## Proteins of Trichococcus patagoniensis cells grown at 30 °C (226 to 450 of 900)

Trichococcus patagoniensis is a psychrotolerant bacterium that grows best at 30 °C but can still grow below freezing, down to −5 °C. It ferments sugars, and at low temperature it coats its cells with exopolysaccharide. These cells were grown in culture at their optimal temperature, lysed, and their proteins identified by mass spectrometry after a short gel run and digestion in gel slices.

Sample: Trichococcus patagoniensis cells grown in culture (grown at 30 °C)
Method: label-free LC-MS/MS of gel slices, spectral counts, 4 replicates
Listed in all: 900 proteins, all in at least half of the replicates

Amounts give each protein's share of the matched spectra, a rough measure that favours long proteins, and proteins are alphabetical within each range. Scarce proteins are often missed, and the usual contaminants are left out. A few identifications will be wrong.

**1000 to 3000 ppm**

| gene | description |
| --- | --- |
| C8U37_101108 | Nucleic acid-binding protein |
| C8U37_101252 | V/A-type H+-transporting ATPase subunit C |
| C8U37_10355 | Zinc transport system ATP-binding protein |
| C8U37_106132 | Thioredoxin reductase |
| C8U37_106144 | Phosphate ABC transporter ATP-binding protein (PhoT family) |
| C8U37_106145 | Phosphate ABC transporter ATP-binding protein (PhoT family) |
| C8U37_10698 | ATP-dependent DNA helicase |
| C8U37_10823 | Galactose mutarotase-like enzyme |
| C8U37_11119 | NADH:ubiquinone reductase (non-electrogenic) |
| C8U37_11172 | Uncharacterized protein YacL |
| C8U37_11316 | Putative spermidine/putrescine transport system ATP-binding protein |
| C8U37_1138 | Putative membrane-anchored protein |
| C8U37_11424 | Putative glutamine transport system ATP-binding protein |
| C8U37_12421 | Methionine synthase |
| carA | Carbamoyl phosphate synthase small chain |
| clpB | Chaperone protein ClpB |
| clpP | ATP-dependent Clp protease proteolytic subunit |
| hflX | GTPase HflX |
| ldh | L-lactate dehydrogenase |
| murF | UDP-N-acetylmuramoyl-tripeptide--D-alanyl-D-alanine ligase |
| obg | GTPase Obg |
| rplT | Large ribosomal subunit protein bL20 |
| rpsL | Small ribosomal subunit protein uS12 |

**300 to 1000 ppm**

| gene | protein name |
| --- | --- |
| argD | Acetylornithine aminotransferase |
| argJ | Arginine biosynthesis bifunctional protein ArgJ |
| aroB | 3-dehydroquinate synthase |
| aroC | Chorismate synthase |
| asnS | Asparagine--tRNA ligase |
| atpG | ATP synthase gamma chain |
| C8U37_101106 | D-aspartate ligase |
| C8U37_101131 | Uncharacterized protein YaaN involved in tellurite resistance |
| C8U37_101157 | Amino acid ABC transporter substrate-binding protein (PAAT family) |
| C8U37_101158 | Amino acid ABC transporter substrate-binding protein (PAAT family) |
| C8U37_101160 | Amino acid ABC transporter ATP-binding protein (PAAT family) |
| C8U37_101164 | Site-specific DNA-methyltransferase (Adenine-specific) |
| C8U37_101176 | O-acetylhomoserine (Thiol)-lyase |
| C8U37_101212 | Amino acid ABC transporter substrate-binding protein (PAAT family) |
| C8U37_10135 | 3'-5' exoribonuclease |
| C8U37_10147 | tRNA-binding protein |
| C8U37_10158 | Amidohydrolase |
| C8U37_10194 | 3-hydroxyisobutyrate dehydrogenase |
| C8U37_10199 | Uncharacterized protein |
| C8U37_102132 | Tyrosine-protein kinase CpsD |
| C8U37_102135 | LytR family transcriptional attenuator |
| C8U37_102137 | Glycosyl transferase family 2 |
| C8U37_102138 | Glycosyl transferase family 2 |
| C8U37_102143 | UDP-glucose 4-epimerase |
| C8U37_102149 | N-acetylmuramoyl-L-alanine amidase |
| C8U37_10236 | N-acetylglucosaminyldiphosphoundecaprenol N-acetyl-beta-D-mannosaminyltransferase |
| C8U37_10238 | Glycosyltransferase involved in cell wall biosynthesis |
| C8U37_10241 | Glycosyltransferase involved in cell wall biosynthesis |
| C8U37_103100 | Aminotransferase |
| C8U37_10341 | S1 RNA binding domain protein |
| C8U37_10364 | Peptidoglycan hydrolase CwlO-like protein |
| C8U37_10381 | Glycerol operon regulatory protein |
| C8U37_10398 | NADPH-dependent 2,4-dienoyl-CoA reductase/sulfur reductase-like enzyme |
| C8U37_104116 | AGCS family alanine or glycine:cation symporter |
| C8U37_10422 | Flotillin |
| C8U37_1051 | Zinc transport system substrate-binding protein |
| C8U37_105106 | Putative oxidoreductase |
| C8U37_105125 | Cd2+/Zn2+-exporting ATPase |
| C8U37_105127 | PTS system glucose-specific IIA component |
| C8U37_10565 | AGZA family xanthine/uracil permease-like MFS transporter |
| C8U37_1058 | Energy-coupling factor transport system ATP-binding protein |
| C8U37_10596 | 3-deoxy-D-arabinoheptulosonate-7-phosphate synthase |
| C8U37_106104 | Acetoin utilization protein AcuB |
| C8U37_106123 | UPF0042 nucleotide-binding protein |
| C8U37_106133 | UTP--glucose-1-phosphate uridylyltransferase |
| C8U37_106140 | DUF4097 and DUF4098 domain-containing protein YvlB |
| C8U37_106143 | Phosphate-specific transport system accessory protein PhoU |
| C8U37_106172 | Exopolysaccharide biosynthesis polyprenyl glycosylphosphotransferase |
| C8U37_10623 | Acetyltransferase (GNAT) family protein |
| C8U37_10727 | DNA translocase FtsK |
| C8U37_10728 | Nucleoside-binding protein |
| C8U37_10729 | Nucleoside ABC transporter ATP-binding protein |
| C8U37_10740 | Metallophosphoesterase |
| C8U37_10754 | S1 motif domain-containing protein |
| C8U37_10758 | Purine nucleoside phosphorylase |
| C8U37_1076 | Putative hemin transport system permease protein HrtB |
| C8U37_10779 | Uncharacterized protein |
| C8U37_10781 | Uncharacterized protein YpmB |
| C8U37_10786 | Penicillin-binding protein 1A |
| C8U37_10799 | Riboflavin biosynthesis protein |
| C8U37_108101 | Putative ABC transport system ATP-binding protein |
| C8U37_10835 | Oligopeptide transport system permease protein |
| C8U37_10838 | Oligopeptide transport system ATP-binding protein |
| C8U37_1084 | ATP-binding cassette subfamily F protein uup |
| C8U37_10844 | Acetolactate synthase |
| C8U37_10845 | Putative patatin/cPLA2 family phospholipase |
| C8U37_10848 | NADPH-dependent 2,4-dienoyl-CoA reductase/sulfur reductase-like enzyme |
| C8U37_10850 | UPF0251 protein C8U37_10850 |
| C8U37_10867 | site-specific DNA-methyltransferase (adenine-specific) |
| C8U37_10882 | PTS system mannose-specific IIC component |
| C8U37_10888 | Peptidoglycan/xylan/chitin deacetylase (PgdA/CDA1 family) |
| C8U37_109111 | PepF/M3 family oligoendopeptidase |
| C8U37_109114 | Penicillin-binding protein |
| C8U37_109122 | dITP/XTP pyrophosphatase |
| C8U37_109141 | Succinyl-diaminopimelate desuccinylase |
| C8U37_10917 | 1-acyl-sn-glycerol-3-phosphate acyltransferase |
| C8U37_10919 | ATP-binding cassette subfamily B protein |
| C8U37_10937 | Putative pyruvate, phosphate dikinase regulatory protein |
| C8U37_10954 | Putative N6-adenine-specific DNA methylase |
| C8U37_10969 | acetyl-CoA carboxytransferase |
| C8U37_10977 | Probable nitronate monooxygenase |
| C8U37_10998 | Xaa-Pro aminopeptidase |
| C8U37_110109 | L-rhamnulose 1-phosphate aldolase |
| C8U37_11045 | Putative dehydrogenase |
| C8U37_11046 | Superfamily II DNA/RNA helicase |
| C8U37_11116 | Major membrane immunogen (Membrane-anchored lipoprotein) |
| C8U37_1114 | 16S rRNA m(2)G 1207 methyltransferase |
| C8U37_11167 | 23S rRNA (Guanosine2251-2'-O)-methyltransferase |
| C8U37_11175 | Carbohydrate ABC transporter ATP-binding protein (CUT1 family) |
| C8U37_1128 | cysteine desulfurase |
| C8U37_11311 | Chromosome segregation DNA-binding protein |
| C8U37_11312 | Sporulation initiation inhibitor protein Soj |
| C8U37_11317 | Putative spermidine/putrescine transport system substrate-binding protein |
| C8U37_1134 | serine-type D-Ala-D-Ala carboxypeptidase |
| C8U37_11353 | Beta sliding clamp |
| C8U37_11383 | Ornithine carbamoyltransferase |
| C8U37_11458 | Amino acid ABC transporter ATP-binding protein (PAAT family) |
| C8U37_11465 | BREX system P-loop protein BrxC |
| C8U37_11617 | Cell fate regulator YaaT (PSP1 superfamily) |
| C8U37_11627 | DNA-directed DNA polymerase |
| C8U37_11660 | Beta-galactosidase |
| C8U37_11718 | Lipoprotein |
| C8U37_11719 | Lipoprotein |
| C8U37_11723 | Aminotransferase |
| C8U37_11727 | Sugar-phosphatase |
| C8U37_11756 | Transcriptional regulatory protein WalR |
| C8U37_11827 | Uncharacterized protein (AIM24 family) |
| C8U37_12055 | PTS system cellobiose-specific IIB component |
| C8U37_1209 | Fructokinase |
| C8U37_12138 | Tartronate-semialdehyde synthase |
| C8U37_1214 | UPF0145 protein C8U37_1214 |
| C8U37_12423 | Methylenetetrahydrofolate reductase |
| C8U37_12511 | Branched-chain amino acid aminotransferase |
| C8U37_12617 | Sugar-phosphatase |
| C8U37_1271 | Uncharacterized protein (UPF0371 family) |
| C8U37_12821 | LysR family transcriptional regulator |
| C8U37_1301 | Branched-chain-amino-acid aminotransferase |
| C8U37_1308 | Aminotransferase |
| C8U37_1321 | PTS system D-fructose-specific IIA component (F1P-forming) (Frc family) /PTS system D-fructose-specific IIB component (F1P-forming) (Frc family) /PTS system D-fructose-specific IIC component (F1P-f... |
| C8U37_1329 | ATP-binding cassette subfamily F protein 3 |
| C8U37_1332 | Putative transcriptional regulator |
| cshB | DEAD-box ATP-dependent RNA helicase CshB |
| dapB | 4-hydroxy-tetrahydrodipicolinate reductase |
| dapH | 2,3,4,5-tetrahydropyridine-2,6-dicarboxylate N-acetyltransferase |
| def | Peptide deformylase |
| deoD | Purine nucleoside phosphorylase DeoD-type |
| der | GTPase Der |
| dnaA | Chromosomal replication initiator protein DnaA |
| dnaJ | Chaperone protein DnaJ |
| efp | Elongation factor P |
| era | GTPase Era |
| fabZ | 3-hydroxyacyl-[acyl-carrier-protein] dehydratase FabZ |
| floA | Flotillin-like protein FloA |
| fmt | Methionyl-tRNA formyltransferase |
| folD | Bifunctional protein FolD |
| ftsY | Signal recognition particle receptor FtsY |
| fumC | Fumarate hydratase class II |
| gatD | Lipid II isoglutaminyl synthase (glutamine-hydrolyzing) subunit GatD |
| glgA | Glycogen synthase |
| glmU | Bifunctional protein GlmU |
| glyQ | Glycine--tRNA ligase alpha subunit |
| gpsA | Glycerol-3-phosphate dehydrogenase |
| groES | Co-chaperonin GroES |
| gshAB | Glutathione biosynthesis bifunctional protein GshAB |
| hisA | 1-(5-phosphoribosyl)-5-[(5-phosphoribosylamino)methylideneamino] imidazole-4-carboxamide isomerase |
| hisD | Histidinol dehydrogenase |
| hisG | ATP phosphoribosyltransferase |
| hslO | 33 kDa chaperonin |
| lepA | Elongation factor 4 |
| leuA | 2-isopropylmalate synthase |
| leuB | 3-isopropylmalate dehydrogenase |
| leuC | 3-isopropylmalate dehydratase large subunit |
| leuD | 3-isopropylmalate dehydratase small subunit |
| mfd | Transcription-repair-coupling factor |
| mreB | Cell shape-determining protein MreB |
| murC | UDP-N-acetylmuramate--L-alanine ligase |
| murD | UDP-N-acetylmuramoylalanine--D-glutamate ligase |
| nadE | NH(3)-dependent NAD(+) synthetase |
| nadK | NAD kinase |
| nnrE | Bifunctional NAD(P)H-hydrate repair enzyme |
| panC | Pantothenate synthetase |
| pheS | Phenylalanine--tRNA ligase alpha subunit |
| plsX | Phosphate acyltransferase |
| polC | DNA polymerase III PolC-type |
| prfA | Peptide chain release factor 1 |
| prfB | Peptide chain release factor 2 |
| prmA | Ribosomal protein L11 methyltransferase |
| proA | Gamma-glutamyl phosphate reductase |
| proB | Glutamate 5-kinase |
| purE | N5-carboxyaminoimidazole ribonucleotide mutase |
| purK | N5-carboxyaminoimidazole ribonucleotide synthase |
| purN | Phosphoribosylglycinamide formyltransferase |
| pyrC | Dihydroorotase |
| pyrK | Dihydroorotate dehydrogenase B (NAD(+)), electron transfer subunit |
| pyrR | Bifunctional protein PyrR |
| rnz | Ribonuclease Z |
| rpiA | Ribose-5-phosphate isomerase A |
| rplL | Large ribosomal subunit protein bL12 |
| rpmA | Large ribosomal subunit protein bL27 |
| rpmB | Large ribosomal subunit protein bL28 |
| rpmC | Large ribosomal subunit protein uL29 |
| rpmD | Large ribosomal subunit protein uL30 |
| rpmE2 | Large ribosomal subunit protein bL31B |
| rpmJ | Large ribosomal subunit protein bL36 |
| rpsI | Small ribosomal subunit protein uS9 |
| rpsO | Small ribosomal subunit protein uS15 |
| rpsP | Small ribosomal subunit protein bS16 |
| rpsR | Small ribosomal subunit protein bS18 |
| rpsS | Small ribosomal subunit protein uS19 |
| rsmH | Ribosomal RNA small subunit methyltransferase H |
| secY | Protein translocase subunit SecY |
| sigA | RNA polymerase sigma factor SigA |
| smc | Chromosome partition protein Smc |
| thyA | Thymidylate synthase |
| topA | DNA topoisomerase 1 |
| topB | DNA topoisomerase 3 |
| trmB | tRNA (guanine-N(7)-)-methyltransferase |
| trpS | Tryptophan--tRNA ligase |
| upp | Uracil phosphoribosyltransferase |
| uvrA | UvrABC system protein A |
| xpt | Xanthine phosphoribosyltransferase |
| yidC | Membrane protein insertase YidC |